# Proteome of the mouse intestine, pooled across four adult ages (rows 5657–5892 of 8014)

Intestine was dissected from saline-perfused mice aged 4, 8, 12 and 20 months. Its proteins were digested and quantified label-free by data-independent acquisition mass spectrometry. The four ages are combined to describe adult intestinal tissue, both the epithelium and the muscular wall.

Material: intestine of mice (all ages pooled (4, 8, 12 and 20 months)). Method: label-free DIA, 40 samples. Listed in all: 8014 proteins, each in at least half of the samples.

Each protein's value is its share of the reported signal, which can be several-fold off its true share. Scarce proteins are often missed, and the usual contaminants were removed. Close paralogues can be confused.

| rank | gene | protein name | abundance (ppm) | detected in |
| --- | --- | --- | --- | --- |
| 5657 | Gpatch8 | G patch domain-containing protein 8 | 6 | 40/40 |
| 5658 | Vps52 | Vacuolar protein sorting-associated protein 52 homolog | 6 | 40/40 |
| 5659 | Snca | Alpha-synuclein | 6 | 33/40 |
| 5660 | Baz1a | Bromodomain adjacent to zinc finger domain protein 1A | 6 | 40/40 |
| 5661 | Etfrf1 | Electron transfer flavoprotein regulatory factor 1 | 6 | 40/40 |
| 5662 | Arih2 | E3 ubiquitin-protein ligase ARIH2 | 6 | 40/40 |
| 5663 | Ints6 | Integrator complex subunit 6 | 6 | 40/40 |
| 5664 | Trip13 | Pachytene checkpoint protein 2 homolog | 6 | 40/40 |
| 5665 | Hgsnat | Heparan-alpha-glucosaminide N-acetyltransferase | 6 | 40/40 |
| 5666 | Ctnnbip1 | Beta-catenin-interacting protein 1 | 6 | 40/40 |
| 5667 | Pdcd11 | Protein RRP5 homolog | 6 | 40/40 |
| 5668 | Fdft1 | Squalene synthase | 5.9 | 40/40 |
| 5669 | Slc28a1 | Sodium/nucleoside cotransporter 1 | 5.9 | 36/40 |
| 5670 | Rcl1 | RNA 3'-terminal phosphate cyclase-like protein | 5.9 | 40/40 |
| 5671 | Tmcc3 | Transmembrane and coiled-coil domain protein 3 | 5.9 | 40/40 |
| 5672 | Fam76a | Protein FAM76A | 5.9 | 38/40 |
| 5673 | Prr14 | Proline-rich protein 14 | 5.9 | 40/40 |
| 5674 | Slc16a3 | Monocarboxylate transporter 4 | 5.9 | 40/40 |
| 5675 | Zfyve1 | Zinc finger FYVE domain-containing protein 1 | 5.9 | 40/40 |
| 5676 | Stard4 | StAR-related lipid transfer protein 4 | 5.9 | 40/40 |
| 5677 | Trim32 | E3 ubiquitin-protein ligase TRIM32 | 5.9 | 40/40 |
| 5678 | Dnajc21 | DnaJ homolog subfamily C member 21 | 5.9 | 40/40 |
| 5679 | Igkv6-23 | Immunoglobulin kappa variable 6-23 | 5.9 | 40/40 |
| 5680 | Angel2 | Protein angel homolog 2 | 5.9 | 40/40 |
| 5681 | Chd8 | Chromodomain-helicase-DNA-binding protein 8 | 5.9 | 40/40 |
| 5682 | Abcc1 | Multidrug resistance-associated protein 1 | 5.9 | 38/40 |
| 5683 | Tmsb15b1 | Thymosin beta | 5.9 | 40/40 |
| 5684 | Ccdc68 | Coiled-coil domain-containing protein 68 | 5.9 | 39/40 |
| 5685 | Adar | Double-stranded RNA-specific adenosine deaminase | 5.9 | 40/40 |
| 5686 | Isg20l2 | Interferon-stimulated 20 kDa exonuclease-like 2 | 5.9 | 40/40 |
| 5687 | B3gnt7 | UDP-GlcNAc:betaGal beta-1,3-N-acetylglucosaminyltransferase 7 | 5.9 | 38/40 |
| 5688 | Prcc | Papillary Renal Cell carcinoma (Translocation-associated) | 5.9 | 38/40 |
| 5689 | Znf787 | Zinc finger protein 787 | 5.9 | 40/40 |
| 5690 | Mical2 | [F-actin]-monooxygenase MICAL2 | 5.9 | 39/40 |
| 5691 | Ankrd28 | Serine/threonine-protein phosphatase 6 regulatory ankyrin repeat subunit A | 5.9 | 40/40 |
| 5692 | Gtf3c1 | General transcription factor 3C polypeptide 1 | 5.9 | 40/40 |
| 5693 | Ripk4 | Receptor-interacting serine/threonine-protein kinase 4 | 5.9 | 40/40 |
| 5694 | Slc30a5 | Proton-coupled zinc antiporter SLC30A5 | 5.9 | 36/40 |
| 5695 | Pars2 | Probable proline--tRNA ligase, mitochondrial | 5.9 | 40/40 |
| 5696 | Tmem86b | Lysoplasmalogenase TMEM86B | 5.9 | 35/40 |
| 5697 | Fbxo30 | F-box only protein 30 | 5.9 | 40/40 |
| 5698 | Pcolce | Procollagen C-endopeptidase enhancer 1 | 5.9 | 40/40 |
| 5699 | Cnot11 | CCR4-NOT transcription complex subunit 11 | 5.9 | 40/40 |
| 5700 | Sipa1l3 | Signal-induced proliferation-associated 1-like protein 3 | 5.9 | 40/40 |
| 5701 | Nkiras2 | NF-kappa-B inhibitor-interacting Ras-like protein 2 | 5.9 | 36/40 |
| 5702 | Epg5 | Ectopic P granules protein 5 homolog | 5.8 | 40/40 |
| 5703 | Tcf25 | Ribosome quality control complex subunit TCF25 | 5.8 | 40/40 |
| 5704 | Thbs1 | Thrombospondin-1 | 5.8 | 40/40 |
| 5705 | Riox2 | Ribosomal oxygenase 2 | 5.8 | 40/40 |
| 5706 | Rasa4 | Ras GTPase-activating protein 4 | 5.8 | 40/40 |
| 5707 | Irgm2 | Immunity-related GTPase family M protein 2 | 5.8 | 40/40 |
| 5708 | Eif2s3y | Eukaryotic translation initiation factor 2 subunit 3, Y-linked | 5.8 | 20/40 |
| 5709 | Atp2b2 | Plasma membrane calcium-transporting ATPase 2 | 5.8 | 40/40 |
| 5710 | Zdhhc5 | Palmitoyltransferase ZDHHC5 | 5.8 | 40/40 |
| 5711 | Gtf2e1 | General transcription factor IIE subunit 1 | 5.8 | 40/40 |
| 5712 | Uros | Uroporphyrinogen-III synthase | 5.8 | 40/40 |
| 5713 | Pde9a | High affinity cGMP-specific 3',5'-cyclic phosphodiesterase 9A | 5.8 | 40/40 |
| 5714 | Fam8a1 | Family with sequence similarity 8, member A1 | 5.8 | 39/40 |
| 5715 | Ppil2 | RING-type E3 ubiquitin-protein ligase PPIL2 | 5.8 | 40/40 |
| 5716 | Ighv1-15 | Immunoglobulin heavy variable 1-15 | 5.8 | 40/40 |
| 5717 | Taf6 | Transcription initiation factor TFIID subunit 6 | 5.8 | 40/40 |
| 5718 | Lrrc8a | Volume-regulated anion channel subunit LRRC8A | 5.8 | 40/40 |
| 5719 | Rap2a | Ras-related protein Rap-2a | 5.8 | 40/40 |
| 5720 | P4ha1 | Prolyl 4-hydroxylase subunit alpha-1 | 5.8 | 40/40 |
| 5721 | Igkv4-55 | Immunoglobulin kappa variable 4-55 | 5.8 | 39/40 |
| 5722 | Dennd10 | DENN domain-containing protein 10 | 5.8 | 40/40 |
| 5723 | Ints4 | Integrator complex subunit 4 | 5.8 | 40/40 |
| 5724 | Pi4k2b | Phosphatidylinositol 4-kinase type 2-beta | 5.8 | 40/40 |
| 5725 | Gpr107 | Protein GPR107 | 5.8 | 40/40 |
| 5726 | Lbh | Protein LBH | 5.7 | 37/40 |
| 5727 | Uck2 | Uridine-cytidine kinase 2 | 5.7 | 39/40 |
| 5728 | Tmem165 | Putative divalent cation/proton antiporter TMEM165 | 5.7 | 35/40 |
| 5729 | Abhd5 | 1-acylglycerol-3-phosphate O-acyltransferase ABHD5 | 5.7 | 36/40 |
| 5730 | Isca1 | Iron-sulfur cluster assembly 1 homolog, mitochondrial | 5.7 | 40/40 |
| 5731 | Pde1b | Dual specificity calcium/calmodulin-dependent 3',5'-cyclic nucleotide phosphodiesterase 1B | 5.7 | 40/40 |
| 5732 | Ctsf | Cathepsin F | 5.7 | 36/40 |
| 5733 | Lrrc8c | Volume-regulated anion channel subunit LRRC8C | 5.7 | 40/40 |
| 5734 | Ncam2 | Neural cell adhesion molecule 2 | 5.7 | 39/40 |
| 5735 | Mrpl51 | Large ribosomal subunit protein mL51 | 5.7 | 40/40 |
| 5736 | Kcnh7 | Voltage-gated inwardly rectifying potassium channel KCNH7 | 5.7 | 38/40 |
| 5737 | Nrbf2 | Nuclear receptor-binding factor 2 | 5.7 | 40/40 |
| 5738 | Mre11 | Double-strand break repair protein MRE11 | 5.7 | 40/40 |
| 5739 | Ddx50 | ATP-dependent RNA helicase DDX50 | 5.7 | 40/40 |
| 5740 | Stk17b | Serine/threonine-protein kinase 17B | 5.7 | 40/40 |
| 5741 | Map1lc3b | Microtubule-associated protein 1 light chain 3 beta | 5.7 | 40/40 |
| 5742 | Slc35d1 | Nucleotide sugar transporter SLC35D1 | 5.7 | 33/40 |
| 5743 | Ptpn12 | Tyrosine-protein phosphatase non-receptor type 12 | 5.7 | 40/40 |
| 5744 | Gtf3c3 | General transcription factor IIIC, polypeptide 3 | 5.7 | 40/40 |
| 5745 | Dhx16 | RNA helicase | 5.7 | 40/40 |
| 5746 | Otulinl | Inactive ubiquitin thioesterase OTULINL | 5.7 | 40/40 |
| 5747 | Mroh1 | Maestro heat-like repeat-containing protein family member 1 | 5.7 | 40/40 |
| 5748 | Grp | Gastrin-releasing peptide | 5.7 | 31/40 |
| 5749 | Tdrd7 | Tudor domain-containing protein 7 | 5.7 | 40/40 |
| 5750 | Ints5 | Integrator complex subunit 5 | 5.7 | 40/40 |
| 5751 | Med8 | Mediator of RNA polymerase II transcription subunit 8 | 5.7 | 40/40 |
| 5752 | Ferry3 | FERRY endosomal RAB5 effector complex subunit 3 | 5.7 | 39/40 |
| 5753 | Avl9 | Late secretory pathway protein AVL9 homolog | 5.7 | 40/40 |
| 5754 | Pdrg1 | p53 and DNA damage-regulated protein 1 | 5.7 | 40/40 |
| 5755 | Ap1ar | AP1AR | 5.6 | 40/40 |
| 5756 | Fam110c | Protein FAM110C | 5.6 | 32/40 |
| 5757 | Ifit3 | Interferon-induced protein with tetratricopeptide repeats 3 | 5.6 | 40/40 |
| 5758 | Sbno1 | Protein strawberry notch homolog 1 | 5.6 | 40/40 |
| 5759 | Msto1 | Protein misato homolog 1 | 5.6 | 40/40 |
| 5760 | Pcid2 | PCI domain-containing protein 2 | 5.6 | 40/40 |
| 5761 | Slc2a9 | Solute carrier family 2, facilitated glucose transporter member 9 | 5.6 | 40/40 |
| 5762 | Prim2 | DNA primase large subunit | 5.6 | 40/40 |
| 5763 | Retreg2 | Reticulophagy regulator 2 | 5.6 | 40/40 |
| 5764 | Taf4 | TATA-box-binding protein-associated factor 4 | 5.6 | 40/40 |
| 5765 | Sec14l1 | SEC14-like protein 1 | 5.6 | 40/40 |
| 5766 | Icmt | Protein-S-isoprenylcysteine O-methyltransferase | 5.6 | 40/40 |
| 5767 | Smg1 | Serine/threonine-protein kinase SMG1 | 5.6 | 40/40 |
| 5768 | Trim3 | Tripartite motif-containing protein 3 | 5.6 | 40/40 |
| 5769 | Il1rn | Interleukin-1 receptor antagonist protein | 5.6 | 40/40 |
| 5770 | Arhgap32 | Rho GTPase-activating protein 32 | 5.6 | 40/40 |
| 5771 | Cyp2j9 | Cytochrome P450 CYP2J9 | 5.6 | 38/40 |
| 5772 | Fbln2 | Fibulin-2 | 5.6 | 40/40 |
| 5773 | Rmnd1 | Required for meiotic nuclear division protein 1 homolog | 5.6 | 40/40 |
| 5774 | Hmgn3 | High mobility group nucleosome-binding domain-containing protein 3 | 5.6 | 40/40 |
| 5775 | 2700097O09Rik | RIKEN cDNA 2700097O09 gene | 5.6 | 39/40 |
| 5776 | Rce1 | CAAX prenyl protease 2 | 5.6 | 32/40 |
| 5777 | Tp53rkb | EKC/KEOPS complex subunit Tp53rkb | 5.6 | 40/40 |
| 5778 | Vps13a | Intermembrane lipid transfer protein VPS13A | 5.6 | 40/40 |
| 5779 | Mmrn2 | Multimerin-2 | 5.6 | 40/40 |
| 5780 | Ap4e1 | AP-4 complex subunit epsilon-1 | 5.6 | 40/40 |
| 5781 | Osbpl1a | Oxysterol-binding protein-related protein 1 | 5.6 | 40/40 |
| 5782 | Kpna1 | Importin subunit alpha-5 | 5.6 | 40/40 |
| 5783 | Fam210a | Protein FAM210A | 5.6 | 38/40 |
| 5784 | Sde2 | Splicing regulator SDE2 | 5.6 | 32/40 |
| 5785 | Virma | Protein virilizer homolog | 5.6 | 40/40 |
| 5786 | P10404 | MLV-related proviral Env polyprotein | 5.6 | 40/40 |
| 5787 | Gas7 | Growth arrest-specific protein 7 | 5.5 | 39/40 |
| 5788 | Dkk3 | Dickkopf-related protein 3 | 5.5 | 38/40 |
| 5789 | Cox11 | Cytochrome c oxidase assembly protein COX11, mitochondrial | 5.5 | 39/40 |
| 5790 | Fam118b | Protein FAM118B | 5.5 | 40/40 |
| 5791 | Tmem65 | Transmembrane protein 65 | 5.5 | 38/40 |
| 5792 | Gdpgp1 | GDP-D-glucose phosphorylase 1 | 5.5 | 40/40 |
| 5793 | Pigx | GPI alpha-1,4-mannosyltransferase I, stabilizing subunit | 5.5 | 39/40 |
| 5794 | Sike1 | Suppressor of IKBKE 1 | 5.5 | 39/40 |
| 5795 | Wdr7 | WD repeat-containing protein 7 | 5.5 | 40/40 |
| 5796 | Med11 | Mediator of RNA polymerase II transcription subunit 11 | 5.5 | 40/40 |
| 5797 | Cnot7 | CCR4-NOT transcription complex subunit 7 | 5.5 | 40/40 |
| 5798 | Ythdc2 | 3'-5' RNA helicase YTHDC2 | 5.5 | 40/40 |
| 5799 | Myo1f | Unconventional myosin-If | 5.5 | 40/40 |
| 5800 | Kirrel1 | Kin of IRRE-like protein 1 | 5.5 | 40/40 |
| 5801 | Fbxo4 | F-box only protein 4 | 5.5 | 40/40 |
| 5802 | Aaas | Aladin | 5.5 | 40/40 |
| 5803 | Slc50a1 | Sugar transporter SWEET1 | 5.5 | 40/40 |
| 5804 | Krtcap3 | Keratinocyte-associated protein 3 | 5.5 | 38/40 |
| 5805 | Slc66a3 | Solute carrier family 66 member 3 | 5.5 | 39/40 |
| 5806 | Fbxo6 | F-box only protein 6 | 5.5 | 40/40 |
| 5807 | Prag1 | Inactive tyrosine-protein kinase PRAG1 | 5.5 | 40/40 |
| 5808 | Xpo6 | Exportin-6 | 5.5 | 40/40 |
| 5809 | Parg | Poly(ADP-ribose) glycohydrolase | 5.5 | 40/40 |
| 5810 | Klhdc4 | Kelch domain-containing protein 4 | 5.5 | 40/40 |
| 5811 | Fabp3 | Fatty acid-binding protein, heart | 5.5 | 40/40 |
| 5812 | Rnf123 | E3 ubiquitin-protein ligase RNF123 | 5.4 | 40/40 |
| 5813 | Plcl2 | Inactive phospholipase C-like protein 2 | 5.4 | 40/40 |
| 5814 | Osbpl8 | Oxysterol-binding protein-related protein 8 | 5.4 | 40/40 |
| 5815 | Otud7b | OTU domain-containing protein 7B | 5.4 | 40/40 |
| 5816 | Zswim8 | Zinc finger SWIM domain-containing protein 8 | 5.4 | 40/40 |
| 5817 | Slc1a4 | Neutral amino acid transporter A | 5.4 | 40/40 |
| 5818 | Ears2 | Nondiscriminating glutamyl-tRNA synthetase EARS2, mitochondrial | 5.4 | 40/40 |
| 5819 | Igsf8 | Immunoglobulin superfamily member 8 | 5.4 | 39/40 |
| 5820 | Med17 | Mediator of RNA polymerase II transcription subunit 17 | 5.4 | 30/40 |
| 5821 | Esf1 | ESF1 homolog | 5.4 | 40/40 |
| 5822 | Timmdc1 | Complex I assembly factor TIMMDC1, mitochondrial | 5.4 | 38/40 |
| 5823 | Naa16 | N-alpha-acetyltransferase 16, NatA auxiliary subunit | 5.4 | 39/40 |
| 5824 | Sh3bgr | SH3 domain-binding glutamic acid-rich protein | 5.4 | 40/40 |
| 5825 | Hgfac | Hepatocyte growth factor activator serine protease | 5.4 | 40/40 |
| 5826 | Jund | Transcription factor JunD | 5.4 | 40/40 |
| 5827 | Gimap1 | GTPase IMAP family member 1 | 5.4 | 40/40 |
| 5828 | Wars2 | Tryptophan--tRNA ligase, mitochondrial | 5.3 | 40/40 |
| 5829 | Sgf29 | SAGA-associated factor 29 | 5.3 | 40/40 |
| 5830 | Utp4 | U3 small nucleolar RNA-associated protein 4 homolog | 5.3 | 40/40 |
| 5831 | Tank | TRAF family member-associated NF-kappa-B activator | 5.3 | 40/40 |
| 5832 | Pla2g15 | Lysosomal phospholipase A and acyltransferase | 5.3 | 40/40 |
| 5833 | Sel1l3 | Protein sel-1 homolog 3 | 5.3 | 37/40 |
| 5834 | Helz2 | 3'-5' exoribonuclease HELZ2 | 5.3 | 40/40 |
| 5835 | Pip4p2 | Type 2 phosphatidylinositol 4,5-bisphosphate 4-phosphatase | 5.3 | 38/40 |
| 5836 | Osbpl3 | Oxysterol-binding protein-related protein 3 | 5.3 | 40/40 |
| 5837 | Agfg2 | Arf-GAP domain and FG repeat-containing protein 2 | 5.3 | 40/40 |
| 5838 | Grap2 | GRB2-related adaptor protein 2 | 5.3 | 40/40 |
| 5839 | Tbl1xr1 | F-box-like/WD repeat-containing protein TBL1XR1 | 5.3 | 40/40 |
| 5840 | Reps2 | RalBP1-associated Eps domain-containing protein 2 | 5.3 | 40/40 |
| 5841 | Slc43a3 | Equilibrative nucleobase transporter 1 | 5.3 | 39/40 |
| 5842 | Cdk2 | Cyclin-dependent kinase 2 | 5.3 | 40/40 |
| 5843 | Ighv1-5 | Immunoglobulin heavy variable V1-5 | 5.3 | 31/40 |
| 5844 | Rnf115 | E3 ubiquitin-protein ligase RNF115 | 5.3 | 37/40 |
| 5845 | Rsrc1 | Serine/Arginine-related protein 53 | 5.3 | 36/40 |
| 5846 | Mapk8 | Mitogen-activated protein kinase 8 | 5.3 | 40/40 |
| 5847 | Vhl | von Hippel-Lindau disease tumor suppressor | 5.3 | 39/40 |
| 5848 | Osbpl11 | Oxysterol-binding protein-related protein 11 | 5.3 | 40/40 |
| 5849 | Sp110 | Sp110 nuclear body protein | 5.3 | 39/40 |
| 5850 | Cars2 | Probable cysteine--tRNA ligase, mitochondrial | 5.3 | 40/40 |
| 5851 | Slc25a46 | Mitochondrial outer membrane protein SLC25A46 | 5.3 | 40/40 |
| 5852 | Panx1 | Pannexin-1 | 5.3 | 40/40 |
| 5853 | Tifa | TRAF-interacting protein with FHA domain-containing protein A | 5.3 | 40/40 |
| 5854 | Cln6 | Ceroid-lipofuscinosis, neuronal 6 | 5.3 | 32/40 |
| 5855 | Map3k4 | Mitogen-activated protein kinase kinase kinase 4 | 5.2 | 40/40 |
| 5856 | Arhgap26 | Rho GTPase-activating protein 26 | 5.2 | 40/40 |
| 5857 | Tyw1 | S-adenosyl-L-methionine-dependent tRNA 4-demethylwyosine synthase TYW1 | 5.2 | 40/40 |
| 5858 | Sema4d | Semaphorin-4D | 5.2 | 39/40 |
| 5859 | Guca2b | Guanylate cyclase activator 2B | 5.2 | 38/40 |
| 5860 | Mars2 | Methionine--tRNA ligase, mitochondrial | 5.2 | 40/40 |
| 5861 | Trappc9 | Trafficking protein particle complex subunit 9 | 5.2 | 40/40 |
| 5862 | Nudt8 | Mitochondrial coenzyme A diphosphatase NUDT8 | 5.2 | 40/40 |
| 5863 | Abhd13 | Protein ABHD13 | 5.2 | 33/40 |
| 5864 | Pole3 | DNA polymerase epsilon subunit 3 | 5.2 | 40/40 |
| 5865 | Slc1a1 | Excitatory amino acid transporter 3 | 5.2 | 39/40 |
| 5866 | Arhgef6 | Rho guanine nucleotide exchange factor 6 | 5.2 | 40/40 |
| 5867 | Slc18a2 | Synaptic vesicular amine transporter | 5.2 | 39/40 |
| 5868 | Oasl2 | 2'-5'-oligoadenylate synthase-like protein 2 | 5.2 | 39/40 |
| 5869 | Fads1 | Acyl-CoA (8-3)-desaturase | 5.2 | 38/40 |
| 5870 | Tnfrsf14 | Tumor necrosis factor receptor superfamily member 14 | 5.2 | 40/40 |
| 5871 | Rassf2 | Ras association domain-containing protein 2 | 5.2 | 40/40 |
| 5872 | Atl1 | Atlastin-1 | 5.2 | 40/40 |
| 5873 | Atp1a4 | Sodium/potassium-transporting ATPase subunit alpha-4 | 5.2 | 40/40 |
| 5874 | Noc2l | Nucleolar complex protein 2 homolog | 5.2 | 40/40 |
| 5875 | Dock11 | Dedicator of cytokinesis protein 11 | 5.2 | 40/40 |
| 5876 | Erbb3 | Receptor tyrosine-protein kinase erbB-3 | 5.2 | 40/40 |
| 5877 | Srbd1 | S1 RNA-binding domain-containing protein 1 | 5.2 | 40/40 |
| 5878 | Daxx | Death domain-associated protein 6 | 5.2 | 40/40 |
| 5879 | Atp2c1 | Calcium-transporting ATPase type 2C member 1 | 5.2 | 40/40 |
| 5880 | Lrrn4cl | LRRN4 C-terminal-like protein | 5.2 | 26/40 |
| 5881 | Yrdc | Threonylcarbamoyl-AMP synthase | 5.2 | 40/40 |
| 5882 | Inpp5j | Phosphatidylinositol 4,5-bisphosphate 5-phosphatase A | 5.2 | 38/40 |
| 5883 | Tnfaip8l2 | Tumor necrosis factor alpha-induced protein 8-like protein 2 | 5.2 | 40/40 |
| 5884 | Dcp1a | mRNA-decapping enzyme 1A | 5.2 | 40/40 |
| 5885 | Tbc1d24 | TBC1 domain family member 24 | 5.2 | 40/40 |
| 5886 | Rasa3 | Ras GTPase-activating protein 3 | 5.2 | 40/40 |
| 5887 | Eml3 | Echinoderm microtubule-associated protein-like 3 | 5.2 | 40/40 |
| 5888 | Rbck1 | RanBP-type and C3HC4-type zinc finger-containing protein 1 | 5.2 | 40/40 |
| 5889 | Jak2 | Tyrosine-protein kinase JAK2 | 5.2 | 40/40 |
| 5890 | Vsnl1 | Visinin-like protein 1 | 5.2 | 40/40 |
| 5891 | Igf1r | Insulin-like growth factor 1 receptor | 5.2 | 40/40 |
| 5892 | Mad2l1 | Mitotic spindle assembly checkpoint protein MAD2A | 5.1 | 39/40 |